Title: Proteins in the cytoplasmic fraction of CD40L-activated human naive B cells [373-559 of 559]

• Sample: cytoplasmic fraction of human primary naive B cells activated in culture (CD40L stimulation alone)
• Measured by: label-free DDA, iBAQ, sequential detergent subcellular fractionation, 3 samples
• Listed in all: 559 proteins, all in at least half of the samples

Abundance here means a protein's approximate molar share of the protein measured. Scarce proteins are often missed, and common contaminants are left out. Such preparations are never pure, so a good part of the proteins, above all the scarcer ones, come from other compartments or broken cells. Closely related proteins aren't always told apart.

Na(+)/H(+) exchange regulatory cofactor NHE-RF1 (NHERF1): 130 ppm, found in 2 of 3, known location: cytoplasm and apical cell membrane; 3'(2'),5'-bisphosphate nucleotidase 1 (BPNT1): 130 ppm, found in 2 of 3; C-terminal-binding protein 1 (CTBP1/CTBP2): 130 ppm, found in 2 of 3, known location: cytoplasm and nucleus; Tyrosine--tRNA ligase, cytoplasmic (YARS1): 130 ppm, known location: cytoplasm and nucleus; Cullin-associated NEDD8-dissociated protein 1 (CAND1): 130 ppm, known location: cytoplasm and nucleus; Pyrroline-5-carboxylate reductase 3 (PYCR3): 130 ppm, found in 2 of 3, known location: cytoplasm; Aspartate aminotransferase, cytoplasmic (GOT1): 130 ppm, known location: cytoplasm; Ras-related protein Rap-1b (RAP1B/RAP1A/RAP1BL): 130 ppm, found in 2 of 3, known location: cell membrane and cytoplasm; ATP-citrate synthase (ACLY): 130 ppm, known location: cytoplasm and cytosol; Trifunctional purine biosynthetic protein adenosine-3 (GART): 130 ppm, found in 2 of 3; Vacuolar protein sorting-associated protein 35 (VPS35): 130 ppm, found in 2 of 3, known location: cytoplasm and membrane; Thymidine phosphorylase (TYMP): 130 ppm; Obg-like ATPase 1 (OLA1): 130 ppm, known location: cytoplasm and nucleus; Eukaryotic translation initiation factor 3 subunit E (EIF3E): 120 ppm, found in 2 of 3, known location: cytoplasm and nucleus; ATP-dependent RNA helicase DHX15 (DHX15): 120 ppm, known location: nucleus and nucleolus; Apoptosis-associated speck-like protein containing a CARD (PYCARD): 120 ppm, found in 2 of 3, known location: cytoplasm and inflammasome; Nuclear migration protein nudC (NUDC): 120 ppm, known location: cytoplasm and cytoskeleton; Charged multivesicular body protein 4b (CHMP4B): 120 ppm, found in 2 of 3, known location: cytoplasm and cytosol; Formin-binding protein 1 (FNBP1): 120 ppm, found in 2 of 3, known location: cytoplasm and cytoskeleton; Deoxycytidine kinase (DCK): 120 ppm, found in 2 of 3, known location: nucleus; Proteasome subunit beta type-6 (PSMB6): 120 ppm, found in 2 of 3, known location: cytoplasm and nucleus; Acetyl-CoA acetyltransferase, cytosolic (ACAT2): 120 ppm, found in 2 of 3, known location: cytoplasm and cytosol; Protein SGT1 homolog (SUGT1): 120 ppm, known location: cytoplasm and nucleus; Hsp90 co-chaperone Cdc37 (CDC37): 110 ppm, found in 2 of 3, known location: cytoplasm; Transcription elongation factor A protein 1 (TCEA1): 110 ppm, known location: nucleus; ADP-ribosylhydrolase ARH3 (ADPRS): 110 ppm, found in 2 of 3, known location: nucleus and cytoplasm; Neutrophil cytosol factor 1 (NCF1/NCF1B/NCF1C): 110 ppm, found in 2 of 3, known location: cytoplasm and cytosol; Syntaxin-7 (STX7): 110 ppm, found in 2 of 3, known location: early endosome membrane; 26S proteasome non-ATPase regulatory subunit 13 (PSMD13): 110 ppm, found in 2 of 3; Protein disulfide-isomerase A3 (PDIA3): 110 ppm, found in 2 of 3, known location: endoplasmic reticulum and melanosome.
Heat shock 70 kDa protein 4 (HSPA4): 110 ppm, known location: cytoplasm; Tubulin-folding cofactor B (TBCB): 110 ppm, found in 2 of 3, known location: cytoplasm and cytoskeleton; Pro-interleukin-16 (IL16): 110 ppm, found in 2 of 3, known location: secreted and cytoplasm; Aflatoxin B1 aldehyde reductase member 2 (AKR7A2): 110 ppm, found in 2 of 3, known location: mitochondrion and Golgi; Programmed cell death 6-interacting protein (PDCD6IP): 110 ppm, known location: cytoplasm and cytosol; Sorting nexin-3 (SNX3): 110 ppm, found in 2 of 3, known location: early endosome and cytoplasmic vesicle; 1-phosphatidylinositol 4,5-bisphosphate phosphodiesterase gamma-2 (PLCG2): 110 ppm, known location: membrane raft; Serpin B6 (SERPINB6): 100 ppm, known location: cytoplasm; Serine/threonine-protein phosphatase PP1-alpha catalytic subunit (PPP1CA): 100 ppm, found in 2 of 3, known location: cytoplasm and nucleus; Guanine nucleotide-binding protein G(I)/G(S)/G(T) subunit beta-1 (GNB1): 100 ppm, found in 2 of 3; GDP-L-fucose synthase (GFUS): 100 ppm, found in 2 of 3; RuvB-like 1 (RUVBL1): 100 ppm, found in 2 of 3, known location: nucleus and nucleoplasm; U6 snRNA-associated Sm-like protein LSm8 (LSM8): 100 ppm, found in 2 of 3, known location: nucleus; U2 small nuclear ribonucleoprotein B'' (SNRPB2): 100 ppm, found in 2 of 3, known location: nucleus; RNA-splicing ligase RtcB homolog (RTCB): 100 ppm, found in 2 of 3, known location: nucleus and cytoplasm; Protein phosphatase 1 regulatory subunit 7 (PPP1R7): 100 ppm, found in 2 of 3, known location: nucleus; Ethylmalonyl-CoA decarboxylase (ECHDC1): 99 ppm, found in 2 of 3, known location: cytoplasm and cytosol; Rab GDP dissociation inhibitor alpha (GDI1): 96 ppm, found in 2 of 3, known location: cytoplasm and Golgi; 26S proteasome regulatory subunit 4 (PSMC1): 96 ppm, found in 2 of 3, known location: cytoplasm and nucleus; RNA-binding protein Raly (RALY): 95 ppm, found in 2 of 3, known location: nucleus; Cell division control protein 42 homolog (CDC42): 94 ppm, found in 2 of 3, known location: cell membrane and cytoplasm; Alpha-actinin-4 (ACTN4): 94 ppm, known location: nucleus and cytoplasm; Ubiquitin carboxyl-terminal hydrolase 14 (USP14): 92 ppm, known location: cytoplasm and cell membrane; S-methyl-5'-thioadenosine phosphorylase (MTAP): 92 ppm, found in 2 of 3, known location: cytoplasm and nucleus; 26S proteasome non-ATPase regulatory subunit 3 (PSMD3): 91 ppm, found in 2 of 3; V-type proton ATPase catalytic subunit A (ATP6V1A): 89 ppm, found in 2 of 3, known location: cytoplasm and cytosol; Proteasome subunit alpha type-2 (PSMA2): 88 ppm, found in 2 of 3, known location: cytoplasm and nucleus; Heterogeneous nuclear ribonucleoprotein D-like (HNRNPDL): 88 ppm, found in 2 of 3, known location: nucleus and cytoplasm; Eukaryotic translation initiation factor 2 subunit 3 (EIF2S3/EIF2S3B): 88 ppm, found in 2 of 3, known location: cytoplasm and cytosol; ADP-ribosylation factor 4 (ARF4): 86 ppm, found in 2 of 3, known location: Golgi and membrane.
Tryptophan--tRNA ligase, cytoplasmic (WARS1): 85 ppm, found in 2 of 3, known location: cytoplasm; Glutathione synthetase (GSS): 84 ppm, found in 2 of 3; Eukaryotic translation initiation factor 3 subunit L (EIF3L): 83 ppm, found in 2 of 3, known location: cytoplasm; Cleavage and polyadenylation specificity factor subunit 5 (NUDT21): 81 ppm, found in 2 of 3, known location: nucleus and cytoplasm; Septin-2 (SEPTIN2): 81 ppm, known location: cytoplasm and cytoskeleton; Lactoylglutathione lyase (GLO1): 81 ppm, found in 2 of 3; Fumarate hydratase, mitochondrial (FH): 80 ppm, found in 2 of 3, known location: mitochondrion and cytoplasm; Adenylosuccinate lyase (ADSL): 80 ppm, found in 2 of 3; ATP-dependent DNA helicase Q1 (RECQL): 79 ppm, found in 2 of 3, known location: nucleus; Ras-related protein Rab-1B (RAB1B/RAB1C): 78 ppm, found in 2 of 3, known location: cytoplasm and membrane; PITH domain-containing protein 1 (PITHD1): 74 ppm, found in 2 of 3, known location: cytoplasm; Heterochromatin protein 1-binding protein 3 (HP1BP3): 74 ppm, found in 2 of 3, known location: nucleus and chromosome; ATP synthase peripheral stalk subunit OSCP, mitochondrial (ATP5PO): 73 ppm, found in 2 of 3, known location: mitochondrion; TNF receptor-associated factor 1 (TRAF1): 73 ppm; Ubiquitin carboxyl-terminal hydrolase 5 (USP5): 73 ppm, known location: cytoplasm and stress granule; Phosphopantothenate--cysteine ligase (PPCS): 72 ppm, found in 2 of 3; Staphylococcal nuclease domain-containing protein 1 (SND1): 72 ppm, known location: cytoplasm and nucleus; Citrate synthase, mitochondrial (CS): 71 ppm, found in 2 of 3, known location: mitochondrion; Cytosol aminopeptidase (LAP3): 71 ppm, known location: cytoplasm; Gamma-glutamylcyclotransferase (GGCT): 70 ppm, found in 2 of 3; Phosphoglucomutase-1 (PGM1): 68 ppm, found in 2 of 3, known location: cytoplasm; Protein SEC13 homolog (SEC13): 68 ppm, found in 2 of 3, known location: cytoplasmic vesicle and copii-coated vesicle membrane; 26S proteasome regulatory subunit 6A (PSMC3): 68 ppm, found in 2 of 3, known location: cytoplasm and nucleus; Serine/threonine-protein phosphatase 2A catalytic subunit alpha isoform (PPP2CA/PPP2CB): 67 ppm, found in 2 of 3, known location: cytoplasm and nucleus; Inorganic pyrophosphatase 2, mitochondrial (PPA2): 67 ppm, found in 2 of 3, known location: mitochondrion; C-1-tetrahydrofolate synthase, cytoplasmic (MTHFD1): 67 ppm, found in 2 of 3, known location: cytoplasm; Heterogeneous nuclear ribonucleoprotein M (HNRNPM): 66 ppm, known location: nucleus and nucleolus; RNA-binding protein RO60 (RO60): 66 ppm, found in 2 of 3, known location: cytoplasm; Vacuolar protein sorting-associated protein 26A (VPS26A): 66 ppm, found in 2 of 3, known location: cytoplasm and endosome membrane; Serine/threonine-protein phosphatase 2A 65 kDa regulatory subunit A alpha isoform (PPP2R1A): 66 ppm, found in 2 of 3, known location: cytoplasm and nucleus.
Ribose-5-phosphate isomerase (RPIA): 65 ppm, found in 2 of 3; Peptidyl-prolyl cis-trans isomerase FKBP4 (FKBP4): 64 ppm, found in 2 of 3, known location: cytoplasm and cytosol; ATP-dependent RNA helicase DDX1 (DDX1): 63 ppm, known location: nucleus and cytoplasm; Pleckstrin homology domain-containing family F member 2 (PLEKHF2): 62 ppm, known location: early endosome membrane and endoplasmic reticulum; Actin-related protein 2/3 complex subunit 5-like protein (ARPC5L): 60 ppm, found in 2 of 3, known location: cytoplasm and cytoskeleton; DNA damage-binding protein 1 (DDB1): 60 ppm, found in 2 of 3, known location: cytoplasm and nucleus; Elongation factor Tu, mitochondrial (TUFM): 57 ppm, found in 2 of 3, known location: mitochondrion; Eukaryotic translation initiation factor 3 subunit B (EIF3B): 57 ppm, found in 2 of 3, known location: cytoplasm and stress granule; Dipeptidyl peptidase 3 (DPP3): 57 ppm, found in 2 of 3, known location: cytoplasm and cytosol; Eukaryotic translation initiation factor 3 subunit H (EIF3H): 55 ppm, found in 2 of 3, known location: cytoplasm; RNA 3'-terminal phosphate cyclase (RTCA): 53 ppm, known location: nucleus and nucleoplasm; Glutathione S-transferase Mu 1 (GSTM1/GSTM4/GSTM2/…): 53 ppm, found in 2 of 3, known location: cytoplasm; Eukaryotic translation initiation factor 3 subunit C (EIF3C/EIF3CL): 52 ppm, known location: cytoplasm; Histone-binding protein RBBP4 (RBBP4/RBBP7): 52 ppm, found in 2 of 3, known location: nucleus and chromosome; Cytoplasmic FMR1-interacting protein 2 (CYFIP2/CYFIP1): 52 ppm, found in 2 of 3, known location: cytoplasm and nucleus; Twinfilin-2 (TWF2): 51 ppm, found in 2 of 3, known location: cytoplasm and cytoskeleton; Eukaryotic translation initiation factor 3 subunit A (EIF3A): 50 ppm, found in 2 of 3, known location: cytoplasm; Arginine--tRNA ligase, cytoplasmic (RARS1): 50 ppm, found in 2 of 3, known location: cytoplasm and cytosol; Platelet-activating factor acetylhydrolase IB subunit beta (PAFAH1B1): 49 ppm, found in 2 of 3, known location: cytoplasm and cytoskeleton; Isocitrate dehydrogenase [NADP], mitochondrial (IDH2): 49 ppm, found in 2 of 3, known location: mitochondrion; Tripeptidyl-peptidase 1 (TPP1): 48 ppm, found in 2 of 3, known location: lysosome and melanosome; Triokinase/FMN cyclase (TKFC): 48 ppm; Threonine--tRNA ligase 1, cytoplasmic (TARS1): 48 ppm, known location: cytoplasm; Coatomer subunit delta (ARCN1): 47 ppm, known location: cytoplasm and Golgi; Neutral alpha-glucosidase AB (GANAB): 47 ppm, found in 2 of 3, known location: endoplasmic reticulum and Golgi; Lupus La protein (SSB): 47 ppm, found in 2 of 3, known location: nucleus; Glutathione S-transferase LANCL1 (LANCL1): 47 ppm, found in 2 of 3, known location: cytoplasm and cell membrane; N-acetyltaurine hydrolase (PTER): 47 ppm, found in 2 of 3, known location: cytoplasm and cytosol; Adenylosuccinate synthetase isozyme 2 (ADSS2): 47 ppm, found in 2 of 3, known location: cytoplasm and mitochondrion; Solute carrier family 25 member 3 (SLC25A3): 47 ppm, found in 2 of 3, known location: mitochondrion.
Copine-3 (CPNE3/CPNE8/CPNE5/…): 46 ppm, found in 2 of 3, known location: nucleus and cytoplasm; COP9 signalosome complex subunit 3 (COPS3): 46 ppm, known location: cytoplasm and nucleus; Phenylalanine--tRNA ligase alpha subunit (FARSA): 45 ppm, found in 2 of 3, known location: cytoplasm; Alanine--tRNA ligase, cytoplasmic (AARS1): 44 ppm, found in 2 of 3, known location: cytoplasm and nucleus; Acylamino-acid-releasing enzyme (APEH): 44 ppm, found in 2 of 3, known location: cytoplasm; THUMP domain-containing protein 1 (THUMPD1): 43 ppm, found in 2 of 3; Serine/threonine-protein phosphatase 2A 55 kDa regulatory subunit B alpha isoform (PPP2R2A): 43 ppm, found in 2 of 3; Aspartate aminotransferase, mitochondrial (GOT2): 43 ppm, found in 2 of 3, known location: mitochondrion and cell membrane; Coatomer subunit beta' (COPB2): 42 ppm, known location: cytoplasm and cytosol; EKC/KEOPS complex subunit TP53RK (TP53RK): 42 ppm, found in 2 of 3, known location: cytoplasm and nucleus; Glycine--tRNA ligase (GARS1): 42 ppm, found in 2 of 3, known location: cytoplasm and cell projection; Electron transfer flavoprotein subunit beta (ETFB): 42 ppm, found in 2 of 3, known location: mitochondrion; eIF5-mimic protein 2 (BZW1): 42 ppm, found in 2 of 3; Replication protein A 70 kDa DNA-binding subunit (RPA1): 42 ppm, found in 2 of 3, known location: nucleus and pml body; Small nuclear ribonucleoprotein-associated proteins B and B' (SNRPB/SNRPN): 42 ppm, found in 2 of 3, known location: cytoplasm and cytosol; Heat shock protein 105 kDa (HSPH1): 41 ppm, found in 2 of 3, known location: cytoplasm; Protein kinase C beta type (PRKCB): 39 ppm, known location: cytoplasm and nucleus; Protein kinase C and casein kinase substrate in neurons protein 2 (PACSIN2): 39 ppm, found in 2 of 3, known location: cytoplasm and cytoskeleton; Nuclear factor NF-kappa-B p105 subunit (NFKB1): 39 ppm, found in 2 of 3, known location: cytoplasm and nucleus; Serine/threonine-protein phosphatase PP1-beta catalytic subunit (PPP1CB): 38 ppm, found in 2 of 3, known location: cytoplasm and nucleus; Rho GTPase-activating protein 1 (ARHGAP1): 38 ppm, found in 2 of 3, known location: cytoplasm; Lamin-B2 (LMNB2): 37 ppm, found in 2 of 3, known location: nucleus; Protein disulfide-isomerase (P4HB): 37 ppm, found in 2 of 3, known location: endoplasmic reticulum and melanosome; Lamina-associated polypeptide 2, isoforms beta/gamma (TMPO): 37 ppm, found in 2 of 3, known location: nucleus and cytoplasm; FACT complex subunit SPT16 (SUPT16H): 37 ppm, found in 2 of 3, known location: nucleus and chromosome; ATP-dependent RNA helicase A (DHX9): 35 ppm, known location: nucleus and nucleoplasm; MYG1 exonuclease (MYG1): 34 ppm, found in 2 of 3, known location: nucleus and nucleoplasm; Probable ATP-dependent RNA helicase DDX6 (DDX6): 34 ppm, found in 2 of 3, known location: cytoplasm and p-body; Protein phosphatase 1B (PPM1B/PPM1A): 33 ppm, found in 2 of 3, known location: cytoplasm and cytosol; Aminopeptidase B (RNPEP): 33 ppm, found in 2 of 3, known location: secreted.
Valine--tRNA ligase (VARS1): 33 ppm, found in 2 of 3; 2,4-dienoyl-CoA reductase [(3E)-enoyl-CoA-producing], mitochondrial (DECR1): 32 ppm, found in 2 of 3, known location: mitochondrion; Protein arginine N-methyltransferase 5 (PRMT5): 32 ppm, found in 2 of 3, known location: cytoplasm and nucleus; Exportin-2 (CSE1L): 32 ppm, found in 2 of 3, known location: cytoplasm and nucleus; Trifunctional enzyme subunit beta, mitochondrial (HADHB): 31 ppm, found in 2 of 3, known location: mitochondrion and endoplasmic reticulum; cAMP-dependent protein kinase type II-alpha regulatory subunit (PRKAR2A): 31 ppm, found in 2 of 3, known location: cytoplasm and cell membrane; Transcription intermediary factor 1-beta (TRIM28): 31 ppm, found in 2 of 3, known location: nucleus; Glutamate dehydrogenase 1, mitochondrial (GLUD1/GLUD2): 31 ppm, found in 2 of 3, known location: mitochondrion and endoplasmic reticulum; Rab GTPase-binding effector protein 2 (RABEP2): 30 ppm, found in 2 of 3, known location: cytoplasm and early endosome; Tyrosine-protein kinase Lyn (LYN): 30 ppm, found in 2 of 3, known location: cell membrane and nucleus; Ras-related protein R-Ras2 (RRAS2/RRAS): 30 ppm, found in 2 of 3, known location: cell membrane and Golgi; Nck-associated protein 1-like (NCKAP1L): 29 ppm, found in 2 of 3, known location: cell membrane and cytoplasm; Cytokine receptor-like factor 3 (CRLF3): 28 ppm, found in 2 of 3, known location: cytoplasm; Interleukin enhancer-binding factor 3 (ILF3): 28 ppm, found in 2 of 3, known location: nucleus and nucleolus; Protein disulfide-isomerase A4 (PDIA4): 27 ppm, found in 2 of 3, known location: endoplasmic reticulum and melanosome; Ran GTPase-activating protein 1 (RANGAP1): 27 ppm, found in 2 of 3, known location: cytoplasm and nucleus; Eukaryotic peptide chain release factor subunit 1 (ETF1): 27 ppm, found in 2 of 3, known location: cytoplasm; 26S proteasome non-ATPase regulatory subunit 1 (PSMD1): 25 ppm, found in 2 of 3; Pre-mRNA-processing factor 19 (PRPF19): 24 ppm, found in 2 of 3, known location: nucleus and nucleoplasm; N-alpha-acetyltransferase 15, NatA auxiliary subunit (NAA15/NAA16): 24 ppm, found in 2 of 3, known location: cytoplasm and nucleus; Ubiquitin-like modifier-activating enzyme 6 (UBA6): 24 ppm; FACT complex subunit SSRP1 (SSRP1): 24 ppm, found in 2 of 3, known location: nucleus and nucleolus; Isoleucine--tRNA ligase, cytoplasmic (IARS1): 23 ppm, found in 2 of 3, known location: cytoplasm and cytosol; Integrin-linked kinase-associated serine/threonine phosphatase 2C (ILKAP): 22 ppm, found in 2 of 3, known location: cytoplasm; Glycogen phosphorylase, brain form (PYGB): 22 ppm, found in 2 of 3; Leucine--tRNA ligase, cytoplasmic (LARS1): 21 ppm, found in 2 of 3, known location: cytoplasm; Ras GTPase-activating protein-binding protein 1 (G3BP1): 21 ppm, found in 2 of 3, known location: cytoplasm and cytosol; Ribosomal protein S6 kinase alpha-3 (RPS6KA3): 19 ppm, found in 2 of 3, known location: nucleus and cytoplasm; Protein transport protein Sec24C (SEC24C): 16 ppm, found in 2 of 3, known location: cytoplasmic vesicle and copii-coated vesicle membrane; Xaa-Pro aminopeptidase 1 (XPNPEP1): 15 ppm, found in 2 of 3, known location: cytoplasm and cytosol.
Dihydropyrimidinase-related protein 2 (DPYSL2/CRMP1): 15 ppm, found in 2 of 3, known location: cytoplasm and cytosol; Leucine-rich repeat flightless-interacting protein 1 (LRRFIP1): 15 ppm, found in 2 of 3, known location: nucleus and cytoplasm; Xaa-Pro dipeptidase (PEPD): 14 ppm, found in 2 of 3; Phosphatidylinositol 3-kinase regulatory subunit alpha (PIK3R1): 14 ppm, found in 2 of 3; Stress-70 protein, mitochondrial (HSPA9): 13 ppm, found in 2 of 3, known location: mitochondrion and nucleus; Bifunctional glutamate/proline--tRNA ligase (EPRS1): 9.8 ppm, found in 2 of 3, known location: cytoplasm and cytosol; Unconventional myosin-Ig (MYO1G): 9.2 ppm, found in 2 of 3, known location: cell membrane and cell projection.